Title: Homo sapiens Myotubularin-related protein 10 (MTMR10)

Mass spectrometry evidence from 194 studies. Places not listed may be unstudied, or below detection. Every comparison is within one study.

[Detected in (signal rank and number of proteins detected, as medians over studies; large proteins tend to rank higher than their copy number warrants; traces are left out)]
JJN-3 cells  #750 of 8400 (1 study)
HUVEC-CS cells  #1200 of 5900 (1 study)
white matter  #1700 of 5200 (2 studies, 1400 to 2000)
NCI-H929 cells  #2500 of 8500 (1 study)
MM.1S cells  #2400 of 7600 (2 studies, 1300 to 3500)
prefrontal cortex  #3000 of 8500 (1 study)
dermal microvascular endothelial cells  #2600 of 6500 (1 study)
renal proximal tubular epithelial cells  #2800 of 7500 (1 study)
renal proximal tubular epithelial cells (Homo sapiens with BK polyomavirus)  #2800 of 7500 (1 study)
brainstem  #2100 of 4000 (1 study)
foreskin fibroblasts  #2900 of 7200 (1 study)
neutrophils  #2000 of 3200 (1 study)
LS180 cells  #3800 of 11000 (1 study)
A-498 cells  #3200 of 7400 (1 study)
sensorimotor cortex  #2100 of 3200 (1 study)
OVCAR-8 cells  #3000 of 6600 (1 study)
cerebral cortex  #3000 of 6200 (2 studies, 2900 to 3100)
head and neck squamous cell carcinoma tumor  #3800 of 9200 (1 study)
kidney  #3200 of 6400 (1 study)
kidney tubulointerstitium  #3300 of 6800 (1 study)
esophagus  #3100 of 6000 (1 study)
TIG-3 cells  #3300 of 6700 (1 study)
D283 Med cells  #4000 of 9600 (1 study)
HMC3 cells  #3700 of 8200 (1 study)
endothelial colony forming cells  #3800 of 8300 (1 study)
HT-29 cells  #4000 of 9100 (3 studies, 3700 to 5500)
mesangial cells  #3500 of 6800 (1 study)
kidney cortex  #3400 of 6200 (1 study)
iPSC-derived macrophages  #3600 of 7200 (2 studies, 3400 to 3900)
MEL202 R625G-DEG cells  #3800 of 7900 (1 study)
SCaBER cells  #3200 of 5400 (1 study)
endothelial cells  #2800 of 4300 (1 study)
peripheral blood leukemia cells  #3300 of 5800 (1 study)
substantia nigra  #3100 of 5200 (1 study)
brain  #3100 of 5100 (3 studies, 2700 to 4200)
lung  #4300 of 9800 (2 studies, 3700 to 5000)
blood outgrowth endothelial cells  #4000 of 8300 (1 study)
A549 cells (Homo sapiens with Influenza B virus)  #3200 of 5300 (1 study)
hepatocytes  #3200 of 5200 (1 study)
iPSC-derived astrocytes  #3400 of 6000 (2 studies, 2500 to 4300)
umbilical vein endothelial cells  #3400 of 5900 (2 studies, 2900 to 3900)
monocyte-derived macrophages  #3400 of 5800 (2 studies, 2800 to 4000)
HFFF2 cells  #3700 of 6700 (1 study)
KM12 cells  #3700 of 6700 (1 study)
cardiac endothelial cells  #4200 of 8400 (1 study)
HFFF-TERT fibroblasts (Homo sapiens with human cytomegalovirus)  #3500 of 5800 (1 study)
hippocampus  #3200 of 4800 (1 study)
kidney tubular epithelial cells  #4400 of 9200 (1 study)
MRC-5 cells (Homo sapiens with Simian adenovirus Y25 with Severe acute respiratory syndrome coronavirus 2)  #3600 of 5900 (1 study)
liver  #3300 of 5100 (9 studies, middle half 2800 to 3600)
HFFF-TERT fibroblasts  #3900 of 6900 (2 studies, 3600 to 4200)
Flp-In 293 cells  #4100 of 7700 (1 study)
entorhinal cortex  #3300 of 4800 (1 study)
cultured adipocytes  #3700 of 6000 (1 study)
SEM cells  #4300 of 8100 (1 study)
HFFF-TERT fibroblasts (Homo sapiens with Vaccinia virus)  #4000 of 6900 (2 studies, 3600 to 4300)
MRC-5 cells  #3700 of 5900 (1 study)
Merkel cell carcinoma xenograft tumor (Homo sapiens with Mus musculus)  #4900 of 11000 (1 study)
K029A cells  #3900 of 6600 (1 study)
hTERT RPE-1 cells  #4300 of 7800 (2 studies, 3900 to 4600)
THP-1 macrophages  #3800 of 6300 (2 studies, 3000 to 4700)
dermal fibroblasts  #3900 of 6400 (3 studies, 3600 to 5100)
urothelial cells (Homo sapiens with BK polyomavirus)  #4200 of 7500 (1 study)
osteoblasts  #4100 of 7100 (1 study)
GP2d cells  #3800 of 6200 (1 study)
urothelial cells  #4200 of 7500 (1 study)
skin fibroblasts  #3700 of 5700 (3 studies, 2500 to 4700)
A549 cells (Homo sapiens with Simian adenovirus Y25 with Severe acute respiratory syndrome coronavirus 2)  #3900 of 6400 (1 study)
iPSC-derived retinal pigment epithelium  #4300 of 7600 (1 study)
RC-K8 cells  #4400 of 7800 (1 study)
mesenchymal stem cells  #3900 of 6300 (1 study)
proximal tubular epithelial cells  #4000 of 6400 (1 study)
HUVEC  #4700 of 8900 (2 studies, 4600 to 4900)
LNCaP cells  #4400 of 7600 (2 studies, 4000 to 4700)
thoracic aorta  #4200 of 6800 (1 study)
bone marrow mesenchymal stem cells  #4300 of 7100 (1 study)
temporal cortex  #3700 of 5300 (1 study)
liver endothelial cells  #4700 of 8400 (1 study)
A549-ACE2 cells (Homo sapiens with Severe acute respiratory syndrome coronavirus 2)  #4100 of 6300 (1 study)
HFFF2 cells (Homo sapiens with Human betaherpesvirus 5)  #4200 of 6800 (1 study)
iPSC-derived microglia  #4200 of 6700 (2 studies, 4200 to 4300)
NALM-6 cells  #4700 of 8100 (1 study)
IMR-90 cells  #4500 of 7500 (1 study)
bone marrow plasma cells  #4000 of 5900 (1 study)
metastatic pancreatic ductal adenocarcinoma tumor  #4400 of 7000 (1 study)
kidney endothelial cells  #4800 of 8500 (1 study)
HaCaT cells (Homo sapiens with Human alphaherpesvirus 1)  #4300 of 6600 (1 study)
U2OS cells  #4700 of 8000 (1 study)
HFFF-TERT fibroblasts (Homo sapiens with Human betaherpesvirus 5)  #4400 of 7000 (2 studies, 3800 to 5000)
LP-1 cells  #4800 of 8100 (1 study)
brain endothelial cells  #4900 of 8500 (1 study)
A549-ACE2 cells  #4300 of 6300 (1 study)
A549-hACE2 cells (Homo sapiens with Severe acute respiratory syndrome coronavirus 2)  #4500 of 6700 (1 study)
osteosarcoma cells  #4600 of 7100 (1 study)
retinal pigment epithelium  #4600 of 7100 (1 study)
A549-hACE2 cells  #4500 of 6700 (1 study)
Huh7 cells  #5400 of 9800 (3 studies, 4800 to 6800)
iPSC-derived astrocytes (Homo sapiens with JC polyomavirus)  #4800 of 7600 (1 study)
THP-1 macrophages (Homo sapiens with Vaccinia virus)  #4700 of 7200 (1 study)
fibroblasts  #4800 of 7600 (1 study)
A549 cells (Homo sapiens with Influenza A virus)  #5200 of 8800 (2 studies, 4500 to 5900)
HEK293 cells  #5200 of 8700 (5 studies, 3700 to 5700)
aortic endothelial cells  #5100 of 8600 (1 study)
A549 cells  #5000 of 8000 (6 studies, 4000 to 5700)
OCI-Ly1 cells  #5000 of 7900 (1 study)
HAP1 cells  #5100 of 8500 (2 studies, 4000 to 6300)
induced pluripotent stem cells  #5000 of 8000 (3 studies, 4200 to 6200)
HaCaT cells  #5100 of 8100 (2 studies, 4300 to 5900)
RKO cells  #4700 of 7000 (1 study)
HEK293T cells  #5200 of 8300 (4 studies, 3800 to 5800)
ARPE-19 cells  #5200 of 8300 (1 study)
embryoid bodies  #4900 of 7200 (1 study)
articular chondrocytes  #4900 of 7200 (1 study)
lung endothelial cells  #5300 of 8500 (1 study)
MV4-11 cells  #5000 of 7400 (3 studies, 4600 to 5800)
microglia  #5000 of 7200 (1 study)
Flp-In T-REx 293 cells  #5400 of 8300 (1 study)
embryonic stem cells  #5600 of 8900 (1 study)
HCT116 cells  #5600 of 9000 (1 study)
fibroblasts (Homo sapiens with Murine respirovirus)  #5100 of 7300 (1 study)
A375 cells  #5600 of 8600 (2 studies, 5400 to 5600)
cholangiocytes  #5200 of 7500 (1 study)
PC-3 cells  #5800 of 9000 (1 study)
HepG2 cells  #5700 of 8500 (3 studies, 4500 to 6400)
Jurkat cells  #5400 of 7700 (1 study)
K562 cells  #5600 of 8100 (1 study)
T-REx-293 cells  #6000 of 8900 (1 study)
trophectoderm-like cells  #6000 of 8600 (1 study)
MCF7 cells  #6100 of 8900 (1 study)
1321N1 cells  #7000 of 11000 (1 study)
iPSC-derived cardiomyocytes  #7400 of 11000 (1 study)

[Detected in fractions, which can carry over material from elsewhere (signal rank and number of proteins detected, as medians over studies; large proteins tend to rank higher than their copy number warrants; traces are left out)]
brain white matter, myelin  #420 of 4600 (1 study)
spinal cord, synaptoneurosomes  #1100 of 5500 (1 study)
angular gyrus, sarkosyl-insoluble fraction  #1800 of 7500 (1 study)
metastatic melanoma tissue, extracellular vesicles  #1600 of 6000 (1 study)
fibroblasts, organelles (Homo sapiens with Murine respirovirus)  #1800 of 6700 (1 study)
fibroblasts, organelles  #1900 of 6700 (1 study)

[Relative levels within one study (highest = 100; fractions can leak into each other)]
kidney cancer cell lines 100, pleura cancer cell lines 82, thyroid cancer cells 70, central nervous system cancer cell lines 60, down to urinary tract cancer cells 30
SK-BR-3 cells 100, LCC2 cells 61, HCC1954 cells 53, MCF7 cells 50, down to BT-549 cells 39
CAL-51 cells 100, HCC1143 cells 58, MDA-MB-157 cells 46, BT-20 cells 44, down to HCC1419 cells 28
MDA-MB-453 cells 100, HCC1599 cells 80, HCC2157 cells 63, HCC1937 cells 57, down to MDA-MB-231 cells 51
foreskin fibroblasts 100, induced pluripotent stem cells 49, embryoid bodies 38
SK-MEL-3 cells 100, SK-MEL-1 cells 43, SH-4 cells 40, G-361 cells 38, down to A375 cells 29
Kasumi-10 cells 100, KOPN-8 cells 71, SEM cells 48, MHH-CALL-2 cells 47, down to TANOUE cells 19
HuH-1 cells 100, SNU-182 cells 46, PLC/PRF/5 cells 36, Huh7 cells 29, down to HLF cells 15
HuH-1 cells 100, SNU-182 cells 46, PLC/PRF/5 cells 36, Huh7 cells 29, down to PH5CH-LTm cells 9

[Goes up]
CR-1-31-B (10 nM, 36 h) vs DMSO — human A375 melanoma cells — 1.9x (n=4)
CR-1-31-B (10 nM, 36 h) vs DMSO — BRAF-inhibitor-resistant human A375R melanoma cells selected with PLX4032 — 1.6x (n=4)
1% O2 vs 20% O2 for 7 days — primary human coronary artery endothelial cells cultured for 7 days — quantified only in 1% O2 (n=5)
embryoid body differentiation vs undifferentiated stem cells — embryoid bodies differentiated from human HS980 embryonic stem cells vs human HS980 embryonic stem cells — 1.5x (n=3)
doxycycline-induced EWSR1-FLI1 knockdown vs untreated — human EW-22 Ewing sarcoma cells with doxycycline-inducible EWSR1-FLI1 shRNA — 1.6x (n=3)
BI03058451 (1 µM, 24 h) vs DMSO — human HEK293 cells — 1.5x (n=3)
CC-885 (1 µM, 24 h) vs DMSO — human HEK293 cells — 1.4x (n=3)
induced hepatocytes vs iPSCs, both control — induced hepatocytes differentiated from human iPSCs in culture vs human induced pluripotent stem cells — 1.8x (n=5)
day 1 vs day 0 of neuronal differentiation — H9 human embryonic stem cells differentiating into induced neurons by NGN2 induction — 1.6x (n=2)
day 2 vs day 0 of neuronal differentiation — H9 human embryonic stem cells differentiating into induced neurons by NGN2 induction — 1.5x (n=2)
differentiation day 4 (96 h) vs proliferating myoblasts (day -1) — immortalized human KM155C25 skeletal muscle satellite cells — 1.3x (n=3)
long-term estrogen-deprived (LTED) cells in their own estrogen-free medium vs parental cells in normal medium — human MCF7 breast cancer cells — 2.4x (n=3)
long-term estrogen deprivation vs parental regular medium — human MCF7 breast cancer cells — 3.5x (n=3)
EZH2 inhibitor vs DMSO — human OCI-Ly18 diffuse large B cell lymphoma cells — 1.7x (n=4)
RMC-7977 (168 h) vs DMSO — human PANC-1 pancreatic cancer cells — 1.6x (n=3)
day 3 vs day 0 of neuronal induction, 2D culture — human ReNcell neural stem cells differentiated into neurons — 1.4x (n=2)
day 8 vs day 0 of neuronal induction, 2D culture — human ReNcell neural stem cells differentiated into neurons — 1.5x (n=2)
day 18 vs day 0 of neuronal induction, 2D culture — human ReNcell neural stem cells differentiated into neurons — 1.3x (n=2)
day 3 vs day 0 of neuronal induction, 3D culture — human ReNcell neural stem cells differentiated into neurons — 1.4x (n=2); this study has 2 more such comparisons
48 h after enzymatic dissociation vs undissociated monolayer — human induced pluripotent stem cell-derived retinal pigment epithelium monolayers — 1.5x (n=3)
aging vs control — human WI-38 fibroblast cells — 1.5x

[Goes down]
EBV infection (2 days) vs uninfected — primary B cells isolated from human peripheral blood and cultured — 1.8x (n=3)
EBV infection (4 days) vs uninfected — primary B cells isolated from human peripheral blood and cultured — 2.7x (n=3)
EBV infection (7 days) vs uninfected — primary B cells isolated from human peripheral blood and cultured — 3x (n=3)
EBV infection (14 days) vs uninfected — primary B cells isolated from human peripheral blood and cultured — 2.8x (n=3)
EBV infection (28 days) vs uninfected — primary B cells isolated from human peripheral blood and cultured — 3.2x (n=3)
SARS-CoV infection vs mock, both vehicle-treated — primary normal human bronchial epithelial cells (NHBE) grown in culture — 1.6x (n=6)
SARS-CoV-2 infection vs mock, both vehicle-treated — primary normal human bronchial epithelial cells (NHBE) grown in culture — 1.8x (n=6)
day 70 vs day 0 of differentiation — human cerebral organoids derived from stem cells — 1.4x (n=4)
day 120 vs day 0 of differentiation — human cerebral organoids derived from stem cells — 1.5x (n=4)
FBL knockdown vs scrambled control, 96 h — cultured human cells — 1.3x (n=3)
embryoid bodies vs iPSCs — embryoid bodies differentiated from human hi12 iPSCs vs human hi12 induced pluripotent stem cells — 1.3x (n=3)
CB039 (24 h) vs DMSO — human HCT-116 colon cancer cells — 1.9x (n=4)
CB093 (24 h) vs DMSO — human HCT-116 colon cancer cells — 2.3x (n=4)
chronic heat stress 39 °C for 4 days vs 37 °C, wild type — human HEK293T cells — 1.8x (n=3)
miR-34a vs negative control siRNA — human HEK293T cells — 1.6x (n=5)
abasic-modified miR-34a vs negative control siRNA — human HEK293T cells — 1.5x (n=5)
HCMV infection (72 h) vs mock, in ZAP knockout cells — human HFF-1 foreskin fibroblasts — 1.7x (n=4)
DMAG-17 (3 days) vs untreated — proliferative early-passage human IMR90 lung fibroblasts — 1.5x (n=3)
day 6 vs day 0 of neuronal differentiation — H9 human embryonic stem cells differentiating into induced neurons by NGN2 induction — 1.4x (n=2)
day 8 vs day 0 of neuronal differentiation — H9 human embryonic stem cells differentiating into induced neurons by NGN2 induction — 1.5x (n=2)
day 10 vs day 0 of neuronal differentiation — H9 human embryonic stem cells differentiating into induced neurons by NGN2 induction — 1.6x (n=2)
day 12 vs day 0 of neuronal differentiation — H9 human embryonic stem cells differentiating into induced neurons by NGN2 induction — 1.8x (n=2)
day 7 of neuronal induction vs undifferentiated iPSCs — human iPSC-derived cells carrying doxycycline-inducible NGN2, cultured feeder-free — 1.9x (n=3)
day 14 of neuronal induction vs undifferentiated iPSCs — human iPSC-derived cells carrying doxycycline-inducible NGN2, cultured feeder-free — 1.7x (n=3)
iPSC 201B7 vs parental dermal fibroblasts — human induced pluripotent stem cells 201B7 vs human dermal fibroblasts HDF1388 in culture — 1.5x (n=3)
M1 polarization (LPS + IFN-gamma) vs M2 polarization (IL-4 + IL-13) — in vitro polarized macrophages derived from blood monocytes of healthy donors — 2.5x (n=3)
IFN-γ (48 h) vs no IFN-γ, both with PTP4A1 siRNA — human NCI-H1944 lung adenocarcinoma cells — 1.3x (n=3)
JNJ-64619178 plus indisulam (96 h) vs DMSO — human PSN1 pancreatic cancer cells — 1.5x (n=8)
differentiation for 10 days vs undifferentiated, wild type — human SH-SY5Y neuroblastoma cells — 2.1x (n=3)
10 µM ALGERNON (72 h) vs untreated — human U251 glioblastoma cells — 1.5x (n=3)
1 mM glyoxal (48 h) vs untreated — primary human umbilical vein endothelial cells (HUVEC) — 1.8x (n=4)
1 mM glyoxal (48 h) vs untreated — primary human umbilical vein endothelial cells (HUVEC) cultured in vitro — 1.6x (n=4)
TBXT-inhibiting DARPin D4 vs control DARPin E3_5, both with non-targeting sgRNA — human UM-Chor1 chordoma cells expressing Cas9 — 1.7x (n=3)
reconditioning with whole blood vs decellularized — tissue-engineered human veins — 1.5x (n=15)

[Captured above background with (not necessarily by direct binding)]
CAR-BirA BioID vs control construct — streptavidin pull-downs from human 16HBE bronchial epithelial cells — 12x (n=4)
CD9-TurboID vs cytosolic TurboID, 240 min biotin — streptavidin pull-downs of biotinylated proteins from CD9-knockout human A549 lung epithelial cells — quantified only in CD9 uninfected 240 min (n=3)
Kir2.1 wild-type BioID vs transmembrane control BioID — BirA*-FLAG bait BioID streptavidin pull-downs from human Flp-In T-REx 293 cells — quantified only in Kir2.1 WT (n=3)
EGFP-MAST1 truncation mast116 pull-down vs EGFP alone — GFP-Trap pull-downs from human HEK293 cells overexpressing EGFP-tagged constructs — quantified only in MAST1 trunc 116 (n=3)
EGFP-MAST1 truncation mast168 pull-down vs EGFP alone — GFP-Trap pull-downs from human HEK293 cells overexpressing EGFP-tagged constructs — quantified only in MAST1 trunc 168 (n=3)
PRICKLE3 miniTurboID vs miniTurboID alone — streptavidin pull-downs of biotinylated proteins from human HEK293 T-REx cells expressing miniTurboID-V5 — 3.1x (n=5)

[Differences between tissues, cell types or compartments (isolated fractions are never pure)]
late vs early endosomes, infected without amphotericin B — Homo sapiens A549 cells — 3.3x lower (n=3)
nucleus vs cytosol, resting cells — Homo sapiens CD4+ T cells — 2x lower (n=3)
membrane/organelle fraction vs cytosol, resting cells — Homo sapiens CD4+ T cells — 2x lower (n=3)
fibroblasts vs iPSCs — Homo sapiens — 2x higher (n=3)
foreskin fibroblasts vs HS980 embryonic stem cells — Homo sapiens — 1.5x higher (n=3)
HT-29 cells vs iPSCs — Homo sapiens — 2x higher (n=3)

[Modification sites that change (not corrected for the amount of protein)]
S569 phosphorylation (Q9NXD2): 30 min anti-IgM stimulation vs unstimulated, both with DMSO solvent — human BL-2 Burkitt lymphoma cells — 2.8x higher (n=2)
S569 phosphorylation (Q9NXD2): 10% serum (10 min) vs untreated — human ML-1 cells — 1.7x higher (n=4)
S579 phosphorylation (Q9NXD2): 30 min anti-IgM stimulation vs unstimulated, both with DMSO solvent — human BL-2 Burkitt lymphoma cells — 2.8x higher (n=2)
S582 phosphorylation (Q9NXD2): 30 min anti-IgM stimulation vs unstimulated, both with DMSO solvent — human BL-2 Burkitt lymphoma cells — 2.2x higher (n=2)
S607 phosphorylation (Q9NXD2): 2 µM rosiglitazone vs solvent control — differentiated human SGBS adipocytes at day 12 — 3x higher (n=4)
S607 phosphorylation (Q9NXD2): 8 days vs 0 min of differentiation — human pluripotent stem cells differentiating into cerebral organoids — 1.4x higher (n=4)
S751 phosphorylation (Q9NXD2): 30 min anti-IgM stimulation vs unstimulated, both with DMSO solvent — human BL-2 Burkitt lymphoma cells — 2.4x higher (n=2)
S751 phosphorylation (Q9NXD2): Salmonella infection (30 min) vs uninfected — human HCT116 cells — 1.8x higher (n=3)
S751 phosphorylation (Q9NXD2): long-term estrogen-deprived (LTED) vs parental, both serum-starved and unstimulated — human MCF7 breast cancer cells — 8.7x higher (n=3)
S751 phosphorylation (Q9NXD2): DYRK1B-SFB overexpression (doxycycline, 36 h) vs DYRK1B control line — human RPE1 epithelial cells — 3.6x higher (n=2)
S751 phosphorylation (Q9NXD2): DYRK1A(WT)-SFB overexpression vs parental — human RPE-1 retinal pigment epithelial cells — 1.8x higher (n=4)
S751 phosphorylation (Q9NXD2): kinase-dead DYRK1A(K188R)-SFB vs wild-type DYRK1A-SFB overexpression — human RPE-1 retinal pigment epithelial cells — 1.9x lower (n=4)
S751 phosphorylation (Q9NXD2): 8 days vs 0 min of differentiation — human pluripotent stem cells differentiating into cerebral organoids — 1.6x higher (n=4)
S769 phosphorylation (Q9NXD2): CRP-XL (10 µg/ml, 5 min) vs resting — washed blood platelets from healthy adult volunteers — 1.8x lower (n=5)
S769 phosphorylation (Q9NXD2): overnight delay vs direct processing, both snap-frozen — mononuclear cells from acute myeloid leukemia patient blood, snap-frozen — quantified only in overnight, snap-frozen (n=2)
T772 phosphorylation (Q9NXD2): vvDD-IL2 vaccinia virus infection vs mock — human PANC-1 pancreatic carcinoma cells — 1.6x lower (n=4)
Y708 phosphorylation (Q9NXD2): regorafenib, selumetinib, vemurafenib and GDC-0994 combination vs vehicle — human SW620 colorectal carcinoma cells — 1.7x lower (n=2)
Y708 tyrosine phosphorylation (Q9NXD2): 3-IB-PP1 (15 min) vs DMSO — human TMD8 B-cell lymphoma cells expressing analog-sensitive CSK-T266G — 1.6x lower (n=2)
Y708 tyrosine phosphorylation (Q9NXD2): 3-IB-PP1 (120 min) vs DMSO — human TMD8 B-cell lymphoma cells expressing analog-sensitive CSK-T266G — 2.2x lower (n=2)